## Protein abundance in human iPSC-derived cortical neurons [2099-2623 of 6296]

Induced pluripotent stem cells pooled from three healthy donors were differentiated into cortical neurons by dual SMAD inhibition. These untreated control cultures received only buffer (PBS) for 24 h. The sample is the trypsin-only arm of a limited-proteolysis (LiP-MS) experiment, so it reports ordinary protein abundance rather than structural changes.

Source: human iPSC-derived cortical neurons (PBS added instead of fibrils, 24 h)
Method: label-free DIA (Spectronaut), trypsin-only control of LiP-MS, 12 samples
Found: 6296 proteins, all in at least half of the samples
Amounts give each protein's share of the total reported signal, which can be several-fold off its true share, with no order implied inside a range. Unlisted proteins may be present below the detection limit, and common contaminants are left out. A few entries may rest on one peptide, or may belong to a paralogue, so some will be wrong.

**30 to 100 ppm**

| gene | protein |
| --- | --- |
| AAMDC | Mth938 domain-containing protein |
| AARSD1 | Alanyl-tRNA editing protein Aarsd1 |
| ABCD3 | ATP-binding cassette sub-family D member 3 |
| ABHD16A | Phosphatidylserine lipase ABHD16A |
| ABRAXAS2 | BRISC complex subunit Abraxas 2 |
| ACAD9 | Complex I assembly factor ACAD9, mitochondrial |
| ACOX3 | Peroxisomal acyl-coenzyme A oxidase 3 |
| ACSL4 | Long-chain-fatty-acid--CoA ligase 4 |
| ADAT3 | Probable inactive tRNA-specific adenosine deaminase-like protein 3 |
| ADD3 | Gamma-adducin |
| ADGRG1 | Adhesion G-protein coupled receptor G1 |
| ADO | 2-aminoethanethiol dioxygenase |
| AGL | Glycogen debranching enzyme |
| AGO1 | Protein argonaute-1 |
| AGPAT1 | 1-acyl-sn-glycerol-3-phosphate acyltransferase alpha |
| AIF1L | Allograft inflammatory factor 1-like |
| AKAP8L | A-kinase anchor protein 8-like |
| AKR1C1 | Aldo-keto reductase family 1 member C1 |
| ALDH16A1 | Aldehyde dehydrogenase family 16 member A1 |
| AMPH | Amphiphysin |
| AP3B1 | AP-3 complex subunit beta-1 |
| AP3D1 | AP-3 complex subunit delta-1 |
| AP3S1 | AP-3 complex subunit sigma-1 |
| APOO | MICOS complex subunit MIC26 |
| APP | Amyloid-beta precursor protein |
| ARF6 | ADP-ribosylation factor 6 |
| ARHGAP11B/ARHGAP11A | Inactive Rho GTPase-activating protein 11B |
| ARHGAP17 | Rho GTPase-activating protein 17 |
| ARHGEF2 | Rho guanine nucleotide exchange factor 2 |
| ARPIN | Arpin |
| ASAH1 | Acid ceramidase |
| ASH2L | Set1/Ash2 histone methyltransferase complex subunit ASH2 |
| ASRGL1 | Isoaspartyl peptidase/L-asparaginase |
| ATF1 | Cyclic AMP-dependent transcription factor ATF-1 |
| ATL1 | Atlastin-1 |
| ATP1B2 | Sodium/potassium-transporting ATPase subunit beta-2 |
| ATP5MJ | ATP synthase F(0) complex subunit j, mitochondrial |
| ATP6V0A1 | V-type proton ATPase 116 kDa subunit a 1 |
| ATP6V1F | V-type proton ATPase subunit F |
| ATXN7L3B | Ataxin-7-like protein 3B |
| B3GAT3 | Galactosylgalactosylxylosylprotein 3-beta-glucuronosyltransferase 3 |
| B4GAT1 | Beta-1,4-glucuronyltransferase 1 |
| BCCIP | BRCA2 and CDKN1A-interacting protein |
| BCL7A | B-cell CLL/lymphoma 7 protein family member A |
| BLOC1S2 | Biogenesis of lysosome-related organelles complex 1 subunit 2 |
| BPNT2 | Golgi-resident adenosine 3',5'-bisphosphate 3'-phosphatase |
| BRD3 | Bromodomain-containing protein 3 |
| BRK1 | Protein BRICK1 |
| BUD31 | Protein BUD31 homolog |
| C11orf98 | Uncharacterized protein C11orf98 |
| C12orf57 | Protein C10 |
| C9orf78 | Splicing factor C9orf78 |
| CACNA2D1 | Voltage-dependent calcium channel subunit alpha-2/delta-1 |
| CADM1 | Cell adhesion molecule 1 |
| CAMK2A | Calcium/calmodulin-dependent protein kinase type II subunit alpha |
| CAP2 | Adenylyl cyclase-associated protein 2 |
| CASK | Peripheral plasma membrane protein CASK |
| CBS | Cystathionine beta-synthase |
| CCDC124 | Coiled-coil domain-containing protein 124 |
| CCDC50 | Coiled-coil domain-containing protein 50 |
| CCDC88A | Girdin |
| CCDC9 | Coiled-coil domain-containing protein 9 |
| CCS | Copper chaperone for superoxide dismutase |
| CDC73 | Parafibromin |
| CDK2AP1/CDK2AP2 | Cyclin-dependent kinase 2-associated protein 1 |
| CENPF | Centromere protein F |
| CEP152 | Centrosomal protein of 152 kDa |
| CEPT1 | Choline/ethanolaminephosphotransferase 1 |
| CFDP1 | Craniofacial development protein 1 |
| CHCHD2 | Coiled-coil-helix-coiled-coil-helix domain-containing protein 2 |
| CHMP6 | Charged multivesicular body protein 6 |
| CLPTM1 | Putative lipid scramblase CLPTM1 |
| CNOT7 | CCR4-NOT transcription complex subunit 7 |
| CNOT9 | CCR4-NOT transcription complex subunit 9 |
| CNPY4 | Protein canopy homolog 4 |
| COX8A | Cytochrome c oxidase subunit 8A, mitochondrial |
| CPSF3 | Cleavage and polyadenylation specificity factor subunit 3 |
| CRB2 | Protein crumbs homolog 2 |
| CRTC1 | CREB-regulated transcription coactivator 1 |
| CSNK1D | Casein kinase I isoform delta |
| CSNK1E | Casein kinase I isoform epsilon |
| CSTF1 | Cleavage stimulation factor subunit 1 |
| CTCF | Transcriptional repressor CTCF |
| CTNNBIP1 | Beta-catenin-interacting protein 1 |
| CTNND2 | Catenin delta-2 |
| CUL1 | Cullin-1 |
| CUL5 | Cullin-5 |
| CYFIP2 | Cytoplasmic FMR1-interacting protein 2 |
| DAPK1 | Death-associated protein kinase 1 |
| DCLK2 | Serine/threonine-protein kinase DCLK2 |
| DCTN5 | Dynactin subunit 5 |
| DCTN6 | Dynactin subunit 6 |
| DCUN1D1 | DCN1-like protein 1 |
| DDRGK1 | DDRGK domain-containing protein 1 |
| DDX27 | Probable ATP-dependent RNA helicase DDX27 |
| DDX47 | Probable ATP-dependent RNA helicase DDX47 |
| DDX50 | ATP-dependent RNA helicase DDX50 |
| DERL1 | Derlin-1 |
| DFFA | DNA fragmentation factor subunit alpha |
| DHFR | Dihydrofolate reductase |
| DHX36 | ATP-dependent DNA/RNA helicase DHX36 |
| DKC1 | H/ACA ribonucleoprotein complex subunit DKC1 |
| DNAJA4 | DnaJ homolog subfamily A member 4 |
| DNAJB6 | DnaJ homolog subfamily B member 6 |
| DNAJC7 | DnaJ homolog subfamily C member 7 |
| DNMT1 | DNA (cytosine-5)-methyltransferase 1 |
| DPF2 | Zinc finger protein ubi-d4 |
| DR1 | Protein Dr1 |
| DST | Dystonin |
| ECPAS | Proteasome adapter and scaffold protein ECM29 |
| EDC3 | Enhancer of mRNA-decapping protein 3 |
| EEA1 | Early endosome antigen 1 |
| EFL1 | Elongation factor-like GTPase 1 |
| EHD3 | EH domain-containing protein 3 |
| EIF2AK2 | Interferon-induced, double-stranded RNA-activated protein kinase |
| EIF2B5 | Translation initiation factor eIF2B subunit epsilon |
| EIF4EBP2 | Eukaryotic translation initiation factor 4E-binding protein 2 |
| EIF4G3 | Eukaryotic translation initiation factor 4 gamma 3 |
| ELAC1 | Zinc phosphodiesterase ELAC protein 1 |
| ELP1 | Elongator complex protein 1 |
| EMG1 | Ribosomal RNA small subunit methyltransferase NEP1 |
| EML4 | Echinoderm microtubule-associated protein-like 4 |
| EPB41L2 | Band 4.1-like protein 2 |
| EPHA3 | Ephrin type-A receptor 3 |
| EPM2AIP1 | EPM2A-interacting protein 1 |
| ERI3 | ERI1 exoribonuclease 3 |
| EXOSC10 | Exosome complex component 10 |
| EXOSC3 | Exosome complex component RRP40 |
| EXOSC5 | Exosome complex component RRP46 |
| EXOSC7 | Exosome complex component RRP42 |
| EZH2 | Histone-lysine N-methyltransferase EZH2 |
| FADS2 | Acyl-CoA 6-desaturase |
| FAH | Fumarylacetoacetase |
| FAHD1 | Oxaloacetate tautomerase FAHD1, mitochondrial |
| FAHD2A | Oxaloacetate tautomerase FAHD2A, mitochondrial |
| FBXO22 | F-box only protein 22 |
| FHIP2B | FHF complex subunit HOOK-interacting protein 2B |
| FIP1L1 | Pre-mRNA 3'-end-processing factor FIP1 |
| FMR1 | Fragile X messenger ribonucleoprotein 1 |
| FN3K | Fructosamine-3-kinase |
| FNBP1L | Formin-binding protein 1-like |
| FNDC3A | Fibronectin type-III domain-containing protein 3A |
| FSD1 | Fibronectin type III and SPRY domain-containing protein 1 |
| FUNDC2 | FUN14 domain-containing protein 2 |
| G6PC3 | Glucose-6-phosphatase 3 |
| GAPVD1 | GTPase-activating protein and VPS9 domain-containing protein 1 |
| GAR1 | H/ACA ribonucleoprotein complex subunit 1 |
| GATAD2A | Transcriptional repressor p66-alpha |
| GATM | Glycine amidinotransferase, mitochondrial |
| GCA | Grancalcin |
| GCSH | Glycine cleavage system H protein, mitochondrial |
| GDPD1 | Lysophospholipase D GDPD1 |
| GET4 | Golgi to ER traffic protein 4 homolog |
| GFUS | GDP-L-fucose synthase |
| GLIPR2 | Golgi-associated plant pathogenesis-related protein 1 |
| GLRX5 | Glutaredoxin-related protein 5, mitochondrial |
| GMPR2 | GMP reductase 2 |
| GNA13 | Guanine nucleotide-binding protein subunit alpha-13 |
| GNB4 | Guanine nucleotide-binding protein subunit beta-4 |
| GNG3 | Guanine nucleotide-binding protein G(I)/G(S)/G(O) subunit gamma-3 |
| GNL3 | Guanine nucleotide-binding protein-like 3 |
| GPM6B | Neuronal membrane glycoprotein M6-b |
| GRPEL1 | GrpE protein homolog 1, mitochondrial |
| GSK3A | Glycogen synthase kinase-3 alpha |
| GTF2A1 | Transcription initiation factor IIA subunit 1 |
| GTF2A2 | Transcription initiation factor IIA subunit 2 |
| GYS1 | Glycogen [starch] synthase, muscle |
| HIP1 | Huntingtin-interacting protein 1 |
| HK2 | Hexokinase-2 |
| HMGN3 | High mobility group nucleosome-binding domain-containing protein 3 |
| HOMER3 | Homer protein homolog 3 |
| HSBP1 | Heat shock factor-binding protein 1 |
| HSDL2 | Hydroxysteroid dehydrogenase-like protein 2 |
| HSPA13 | Heat shock 70 kDa protein 13 |
| HSPA1L | Heat shock 70 kDa protein 1-like |
| HTATSF1 | 17S U2 SnRNP complex component HTATSF1 |
| HTRA2 | Serine protease HTRA2, mitochondrial |
| IARS2 | Isoleucine--tRNA ligase, mitochondrial |
| IDH3A | Isocitrate dehydrogenase [NAD] subunit alpha, mitochondrial |
| IFITM3 | Interferon-induced transmembrane protein 3 |
| ILKAP | Integrin-linked kinase-associated serine/threonine phosphatase 2C |
| ILVBL | 2-hydroxyacyl-CoA lyase 2 |
| INSC | Protein inscuteable homolog |
| IPO4 | Importin-4 |
| ITPA | Inosine triphosphate pyrophosphatase |
| ITSN1 | Intersectin-1 |
| IVD | Isovaleryl-CoA dehydrogenase, mitochondrial |
| KDM3B | Lysine-specific demethylase 3B |
| KHDRBS3 | KH domain-containing, RNA-binding, signal transduction-associated protein 3 |
| KLHL22 | Kelch-like protein 22 |
| LAMB2 | Laminin subunit beta-2 |
| LAMTOR5 | Ragulator complex protein LAMTOR5 |
| LARP7 | La-related protein 7 |
| LAS1L | Ribosomal biogenesis protein LAS1L |
| LCMT1 | Leucine carboxyl methyltransferase 1 |
| LMAN2L | VIP36-like protein |
| LPCAT1 | Lysophosphatidylcholine acyltransferase 1 |
| LPL | Lipoprotein lipase |
| LRATD2 | Protein LRATD2 |
| LRCH1 | Leucine-rich repeat and calponin homology domain-containing protein 1 |
| LSM1 | U6 snRNA-associated Sm-like protein LSm1 |
| LSM14A | Protein LSM14 homolog A |
| LYRM7 | Complex III assembly factor LYRM7 |
| MAGT1 | Dolichyl-diphosphooligosaccharide--protein glycosyltransferase subunit MAGT1 |
| MAN2B1 | Lysosomal alpha-mannosidase |
| MAPRE2 | Microtubule-associated protein RP/EB family member 2 |
| MASP1 | Mannan-binding lectin serine protease 1 |
| MBD3 | Methyl-CpG-binding domain protein 3 |
| MCFD2 | Multiple coagulation factor deficiency protein 2 |
| MDC1 | Mediator of DNA damage checkpoint protein 1 |
| MEAK7 | MTOR-associated protein MEAK7 |
| MED24 | Mediator of RNA polymerase II transcription subunit 24 |
| MMUT | Methylmalonyl-CoA mutase, mitochondrial |
| MORF4L2 | Mortality factor 4-like protein 2 |
| MPG | DNA-3-methyladenine glycosylase |
| MRGBP | MRG/MORF4L-binding protein |
| MRI1 | Methylthioribose-1-phosphate isomerase |
| MRPL12 | Large ribosomal subunit protein bL12m |
| MRPL50 | Large ribosomal subunit protein mL50 |
| MRPS5 | Small ribosomal subunit protein uS5m |
| MRTO4 | mRNA turnover protein 4 homolog |
| MSH3 | DNA mismatch repair protein Msh3 |
| MTX1 | Metaxin-1 |
| MYCBP | c-Myc-binding protein |
| MYO5A | Unconventional myosin-Va |
| N4BP3 | NEDD4-binding protein 3 |
| NAA50 | N-alpha-acetyltransferase 50 |
| NACC1 | Nucleus accumbens-associated protein 1 |
| NAT14 | Probable N-acetyltransferase 14 |
| NBEA | Neurobeachin |
| NDRG2 | Protein NDRG2 |
| NDRG3 | Protein NDRG3 |
| NDUFA10 | NADH dehydrogenase [ubiquinone] 1 alpha subcomplex subunit 10, mitochondrial |
| NDUFA13 | NADH dehydrogenase [ubiquinone] 1 alpha subcomplex subunit 13 |
| NDUFA2 | NADH dehydrogenase [ubiquinone] 1 alpha subcomplex subunit 2 |
| NDUFA5 | NADH dehydrogenase [ubiquinone] 1 alpha subcomplex subunit 5 |
| NDUFA9 | NADH dehydrogenase [ubiquinone] 1 alpha subcomplex subunit 9, mitochondrial |
| NDUFB1 | NADH dehydrogenase [ubiquinone] 1 beta subcomplex subunit 1 |
| NDUFS6 | NADH dehydrogenase [ubiquinone] iron-sulfur protein 6, mitochondrial |
| NDUFS7 | NADH dehydrogenase [ubiquinone] iron-sulfur protein 7, mitochondrial |
| NDUFS8 | NADH dehydrogenase [ubiquinone] iron-sulfur protein 8, mitochondrial |
| NECTIN1 | Nectin-1 |
| NELFA | Negative elongation factor A |
| NELFB | Negative elongation factor B |
| NELFCD | Negative elongation factor C/D |
| NEO1 | Neogenin |
| NFASC | Neurofascin |
| NHLRC2 | NHL repeat-containing protein 2 |
| NHP2 | H/ACA ribonucleoprotein complex subunit 2 |
| NNAT | Neuronatin |
| NOL9 | Polynucleotide 5'-hydroxyl-kinase NOL9 |
| NOP2 | 28S rRNA (cytosine(4447)-C(5))-methyltransferase |
| NRAS | GTPase NRas |
| NRCAM | Neuronal cell adhesion molecule |
| NRF1 | Nuclear respiratory factor 1 |
| NRM | Nurim |
| NT5C2 | Cytosolic purine 5'-nucleotidase |
| NTMT1 | N-terminal Xaa-Pro-Lys N-methyltransferase 1 |
| NUBPL | Iron-sulfur cluster transfer protein NUBPL |
| NUCB2 | Nucleobindin-2 |
| NUDT16 | U8 snoRNA-decapping enzyme |
| NUDT2 | Bis(5'-nucleosyl)-tetraphosphatase [asymmetrical] |
| NUF2 | Kinetochore protein Nuf2 |
| NUP160 | Nuclear pore complex protein Nup160 |
| NUP214 | Nuclear pore complex protein Nup214 |
| NUP43 | Nucleoporin Nup43 |
| NUP54 | Nucleoporin p54 |
| OAT | Ornithine aminotransferase, mitochondrial |
| OCIAD1 | OCIA domain-containing protein 1 |
| OGT | UDP-N-acetylglucosamine--peptide N-acetylglucosaminyltransferase 110 kDa subunit |
| OLFML3 | Olfactomedin-like protein 3 |
| OPA1 | Dynamin-like GTPase OPA1, mitochondrial |
| PAPSS1 | Bifunctional 3'-phosphoadenosine 5'-phosphosulfate synthase 1 |
| PAX6 | Paired box protein Pax-6 |
| PBK | Lymphokine-activated killer T-cell-originated protein kinase |
| PBXIP1 | Pre-B-cell leukemia transcription factor-interacting protein 1 |
| PCCB | Propionyl-CoA carboxylase beta chain, mitochondrial |
| PCID2 | PCI domain-containing protein 2 |
| PCP4 | Calmodulin regulator protein PCP4 |
| PCYT2 | Ethanolamine-phosphate cytidylyltransferase |
| PDCL3 | Phosducin-like protein 3 |
| PDE6D | Retinal rod rhodopsin-sensitive cGMP 3',5'-cyclic phosphodiesterase subunit delta |
| PEG10 | Retrotransposon-derived protein PEG10 |
| PEX14 | Peroxisomal membrane protein PEX14 |
| PGM5 | Phosphoglucomutase-like protein 5 |
| PHC2 | Polyhomeotic-like protein 2 |
| PHKG2 | Phosphorylase b kinase gamma catalytic chain, liver/testis isoform |
| PICALM | Phosphatidylinositol-binding clathrin assembly protein |
| PIGK | GPI-anchor transamidase |
| PIGS | GPI-anchor transamidase component PIGS |
| PIN4 | Peptidyl-prolyl cis-trans isomerase NIMA-interacting 4 |
| PITHD1 | PITH domain-containing protein 1 |
| PITPNB | Phosphatidylinositol transfer protein beta isoform |
| PLAA | Phospholipase A-2-activating protein |
| PLBD2 | Putative phospholipase B-like 2 |
| PLEKHA6 | Pleckstrin homology domain-containing family A member 6 |
| PLOD1 | Procollagen-lysine,2-oxoglutarate 5-dioxygenase 1 |
| PLPP6 | Polyisoprenoid diphosphate/phosphate phosphohydrolase PLPP6 |
| PLS3 | Plastin-3 |
| PLXNA1 | Plexin-A1 |
| PNPT1 | Polyribonucleotide nucleotidyltransferase 1, mitochondrial |
| POFUT1 | GDP-fucose protein O-fucosyltransferase 1 |
| POLR1A | DNA-directed RNA polymerase I subunit RPA1 |
| POLR2C | DNA-directed RNA polymerase II subunit RPB3 |
| POLR2E | DNA-directed RNA polymerases I, II, and III subunit RPABC1 |
| POLR2F | DNA-directed RNA polymerases I, II, and III subunit RPABC2 |
| POLR2H | DNA-directed RNA polymerases I, II, and III subunit RPABC3 |
| PPID | Peptidyl-prolyl cis-trans isomerase D |
| PPIL3 | Peptidyl-prolyl cis-trans isomerase-like 3 |
| PPM1A | Protein phosphatase 1A |
| PPM1B | Protein phosphatase 1B |
| PPM1E | Protein phosphatase 1E |
| PPP1R10 | Serine/threonine-protein phosphatase 1 regulatory subunit 10 |
| PPP1R11 | E3 ubiquitin-protein ligase PPP1R11 |
| PPP1R12A | Protein phosphatase 1 regulatory subunit 12A |
| PPP1R18 | Phostensin |
| PPP2R5C | Serine/threonine-protein phosphatase 2A 56 kDa regulatory subunit gamma isoform |
| PPP4R3A | Serine/threonine-protein phosphatase 4 regulatory subunit 3A |
| PPP6R3 | Serine/threonine-protein phosphatase 6 regulatory subunit 3 |
| PREB | Guanine nucleotide-exchange factor SEC12 |
| PRKAG1 | 5'-AMP-activated protein kinase subunit gamma-1 |
| PRP4K | Serine/threonine-protein kinase PRP4 homolog |
| PRPF38B | Pre-mRNA-splicing factor 38B |
| PRPSAP1 | Phosphoribosyl pyrophosphate synthase-associated protein 1 |
| PRRC2C | Protein PRRC2C |
| PSEN1 | Presenilin-1 |
| PSME2 | Proteasome activator complex subunit 2 |
| PTCD3 | Small ribosomal subunit protein mS39 |
| PTK2 | Focal adhesion kinase 1 |
| PTPN23 | Tyrosine-protein phosphatase non-receptor type 23 |
| PTPRA | Receptor-type tyrosine-protein phosphatase alpha |
| PTPRF | Receptor-type tyrosine-protein phosphatase F |
| PUM1 | Pumilio homolog 1 |
| RAB22A | Ras-related protein Rab-22A |
| RAB33A | Ras-related protein Rab-33A |
| RAB3GAP1 | Rab3 GTPase-activating protein catalytic subunit |
| RAB3GAP2 | Rab3 GTPase-activating protein non-catalytic subunit |
| RAB4B | Ras-related protein Rab-4B |
| RAB6D | Ras-related protein Rab-6D |
| RABAC1 | Prenylated Rab acceptor protein 1 |
| RABGAP1 | Rab GTPase-activating protein 1 |
| RAI14 | Ankycorbin |
| RANBP3 | Ran-binding protein 3 |
| RANGAP1 | Ran GTPase-activating protein 1 |
| RAP1GDS1 | Rap1 GTPase-GDP dissociation stimulator 1 |
| RAVER1 | Ribonucleoprotein PTB-binding 1 |
| RB1CC1 | RB1-inducible coiled-coil protein 1 |
| RBBP9 | Serine hydrolase RBBP9 |
| RBM15B | Putative RNA-binding protein 15B |
| RBM17 | Splicing factor 45 |
| RBM7 | RNA-binding protein 7 |
| RBP1 | Retinol-binding protein 1 |
| RBX1 | E3 ubiquitin-protein ligase RBX1 |
| RCOR2 | REST corepressor 2 |
| RECQL | ATP-dependent DNA helicase Q1 |
| RELA | Transcription factor p65 |
| RER1 | Protein RER1 |
| RHOB | Rho-related GTP-binding protein RhoB |
| RING1 | E3 ubiquitin-protein ligase RING1 |
| RIT1 | GTP-binding protein Rit1 |
| RNF126 | E3 ubiquitin-protein ligase RNF126 |
| RNF20 | E3 ubiquitin-protein ligase BRE1A |
| ROCK2 | Rho-associated protein kinase 2 |
| RP2 | Protein XRP2 |
| RPL36A | Large ribosomal subunit protein eL42 |
| RPL7L1 | Ribosomal protein uL30-like |
| RRAGA | Ras-related GTP-binding protein A |
| RRP12 | RRP12-like protein |
| RRP1B | Ribosomal RNA processing protein 1 homolog B |
| RRS1 | Ribosome biogenesis regulatory protein homolog |
| RTCA | RNA 3'-terminal phosphate cyclase |
| RTF1 | RNA polymerase-associated protein RTF1 homolog |
| RTL8C | Retrotransposon Gag-like protein 8C |
| S100A10 | Protein S100-A10 |
| S100A13 | Protein S100-A13 |
| SAP30BP | SAP30-binding protein |
| SARS2 | Serine--tRNA ligase, mitochondrial |
| SCAMP3 | Secretory carrier-associated membrane protein 3 |
| SCYL1 | N-terminal kinase-like protein |
| SDCBP | Syntenin-1 |
| SDF2L1 | Stromal cell-derived factor 2-like protein 1 |
| SEC23B | Protein transport protein Sec23B |
| SEC23IP | SEC23-interacting protein |
| SEC24A | Protein transport protein Sec24A |
| SEC24B | Protein transport protein Sec24B |
| SEC61A1 | Protein transport protein Sec61 subunit alpha isoform 1 |
| SEC61A2 | Protein transport protein Sec61 subunit alpha isoform 2 |
| SEC63 | Translocation protein SEC63 homolog |
| SEH1L | Nucleoporin SEH1 |
| SELENOF | Selenoprotein F |
| SENP3 | Sentrin-specific protease 3 |
| SEPTIN5 | Septin-5 |
| SEPTIN6 | Septin-6 |
| SERPINB6 | Serpin B6 |
| SETD3 | Actin-histidine N-methyltransferase |
| SETDB1 | Histone-lysine N-methyltransferase SETDB1 |
| SFXN3 | Sideroflexin-3 |
| SGPL1 | Sphingosine-1-phosphate lyase 1 |
| SGSH | N-sulphoglucosamine sulphohydrolase |
| SH3GLB2 | Endophilin-B2 |
| SKIC3 | Superkiller complex protein 3 |
| SLAIN2 | SLAIN motif-containing protein 2 |
| SLC1A5 | Neutral amino acid transporter B(0) |
| SLIT2 | Slit homolog 2 protein |
| SMAP | Small acidic protein |
| SMAP1 | Stromal membrane-associated protein 1 |
| SMARCA1 | SWI/SNF-related matrix-associated actin-dependent regulator of chromatin subfamily A member 1 |
| SMARCD1 | SWI/SNF-related matrix-associated actin-dependent regulator of chromatin subfamily D member 1 |
| SMG9 | Nonsense-mediated mRNA decay factor SMG9 |
| SMPD4 | Sphingomyelin phosphodiesterase 4 |
| SNCA | Alpha-synuclein |
| SNIP1 | Smad nuclear-interacting protein 1 |
| SNX1 | Sorting nexin-1 |
| SNX27 | Sorting nexin-27 |
| SPAST | Spastin |
| SPTBN2 | Spectrin beta chain, non-erythrocytic 2 |
| SRGAP3 | SLIT-ROBO Rho GTPase-activating protein 3 |
| SRL | Sarcalumenin |
| SRPK2 | SRSF protein kinase 2 |
| STAT3 | Signal transducer and activator of transcription 3 |
| STAT5B | Signal transducer and activator of transcription 5B |
| STK26 | Serine/threonine-protein kinase 26 |
| STK4 | Serine/threonine-protein kinase 4 |
| STMN2 | Stathmin-2 |
| STRN4 | Striatin-4 |
| STUB1 | E3 ubiquitin-protein ligase CHIP |
| SUMF2 | Inactive C-alpha-formylglycine-generating enzyme 2 |
| SUPT4H1 | Transcription elongation factor SPT4 |
| SUPT6H | Transcription elongation factor SPT6 |
| SURF4 | Surfeit locus protein 4 |
| SYMPK | Symplekin |
| SYPL1 | Synaptophysin-like protein 1 |
| TAB1 | TGF-beta-activated kinase 1 and MAP3K7-binding protein 1 |
| TAF3 | Transcription initiation factor TFIID subunit 3 |
| TAGLN | Transgelin |
| TAX1BP3 | Tax1-binding protein 3 |
| TBCC | Tubulin-specific chaperone C |
| TCAF1 | TRPM8 channel-associated factor 1 |
| TENM3 | Teneurin-3 |
| TEX10 | Testis-expressed protein 10 |
| THOC1 | THO complex subunit 1 |
| THOC6 | THO complex subunit 6 |
| THSD7A | Thrombospondin type-1 domain-containing protein 7A |
| THY1 | Thy-1 membrane glycoprotein |
| TIMM50 | Mitochondrial import inner membrane translocase subunit TIM50 |
| TLE1 | Transducin-like enhancer protein 1 |
| TM7SF2 | Delta(14)-sterol reductase TM7SF2 |
| TM9SF2 | Transmembrane 9 superfamily member 2 |
| TMEFF1 | Tomoregulin-1 |
| TMEM106B | Transmembrane protein 106B |
| TMEM167A | Protein kish-A |
| TMEM209 | Transmembrane protein 209 |
| TMEM35A | Novel acetylcholine receptor chaperone |
| TMEM41A | Transmembrane protein 41A |
| TMT1A | Thiol S-methyltransferase TMT1A |
| TMX3 | Protein disulfide-isomerase TMX3 |
| TMX4 | Thioredoxin-related transmembrane protein 4 |
| TOLLIP | Toll-interacting protein |
| TOMM34 | Mitochondrial import receptor subunit TOM34 |
| TPD52 | Tumor protein D52 |
| TRAF2 | TNF receptor-associated factor 2 |
| TRAPPC1 | Trafficking protein particle complex subunit 1 |
| TRAPPC3 | Trafficking protein particle complex subunit 3 |
| TRAPPC4 | Trafficking protein particle complex subunit 4 |
| TRIP13 | Pachytene checkpoint protein 2 homolog |
| TRMT10C | tRNA methyltransferase 10 homolog C |
| TRPT1 | tRNA 2'-phosphotransferase 1 |
| TSC22D2 | TSC22 domain family protein 2 |
| TSPAN18 | Tetraspanin-18 |
| TSPAN3 | Tetraspanin-3 |
| TTC1 | Tetratricopeptide repeat protein 1 |
| TTF2 | Transcription termination factor 2 |
| TTYH3 | Protein tweety homolog 3 |
| TUBG1 | Tubulin gamma-1 chain |
| TUBGCP2 | Gamma-tubulin complex component 2 |
| TUSC3 | Dolichyl-diphosphooligosaccharide--protein glycosyltransferase subunit TUSC3 |
| TWF1 | Twinfilin-1 |
| TWF2 | Twinfilin-2 |
| TXLNG | Gamma-taxilin |
| TXN2 | Thioredoxin, mitochondrial |
| UBE2C | Ubiquitin-conjugating enzyme E2 C |
| UBE2D1/UBE2D4 | Ubiquitin-conjugating enzyme E2 D1 |
| UBE2G1 | Ubiquitin-conjugating enzyme E2 G1 |
| UBE2O | (E3-independent) E2 ubiquitin-conjugating enzyme |
| UBE2Z | Ubiquitin-conjugating enzyme E2 Z |
| UBE3A | Ubiquitin-protein ligase E3A |
| UBQLN1 | Ubiquilin-1 |
| UBXN6 | UBX domain-containing protein 6 |
| UGGT2 | UDP-glucose:glycoprotein glucosyltransferase 2 |
| UHRF1 | E3 ubiquitin-protein ligase UHRF1 |
| UMPS | Uridine 5'-monophosphate synthase |
| UNK | RING finger protein unkempt homolog |
| UQCR10 | Cytochrome b-c1 complex subunit 9 |
| UROD | Uroporphyrinogen decarboxylase |
| USP4 | Ubiquitin carboxyl-terminal hydrolase 4 |
| USP9X | Ubiquitin carboxyl-terminal hydrolase 9X |
| VAC14 | Protein VAC14 homolog |
| VANGL2 | Vang-like protein 2 |
| VCAN | Versican core protein |
| VIPAS39 | Spermatogenesis-defective protein 39 homolog |
| VPS26B | Vacuolar protein sorting-associated protein 26B |
| VPS28 | Vacuolar protein sorting-associated protein 28 homolog |
| VPS35L | VPS35 endosomal protein-sorting factor-like |
| VPS45 | Vacuolar protein sorting-associated protein 45 |
| VRK1 | Serine/threonine-protein kinase VRK1 |
| WASF2 | Actin-binding protein WASF2 |
| WDFY1 | WD repeat and FYVE domain-containing protein 1 |
| WDR37 | WD repeat-containing protein 37 |
| WDR43 | WD repeat-containing protein 43 |
| WNK1 | Serine/threonine-protein kinase WNK1 |
| WTAP | Pre-mRNA-splicing regulator WTAP |
| YAP1 | Transcriptional coactivator YAP1 |
| YBX3 | Y-box-binding protein 3 |
| YIPF6 | Protein YIPF6 |
| YKT6 | Synaptobrevin homolog YKT6 |
| YTHDC2 | 3'-5' RNA helicase YTHDC2 |
| YTHDF2 | YTH domain-containing family protein 2 |
| ZC3H14 | Zinc finger CCCH domain-containing protein 14 |
| ZEB1 | Zinc finger E-box-binding homeobox 1 |
| ZFP91 | E3 ubiquitin-protein ligase ZFP91 |
| ZFPL1 | Zinc finger protein-like 1 |
| ZIC5 | Zinc finger protein ZIC 5 |
| ZMYM2 | Zinc finger MYM-type protein 2 |
| ZNF462 | Zinc finger protein 462 |
| ZNF579 | Zinc finger protein 579 |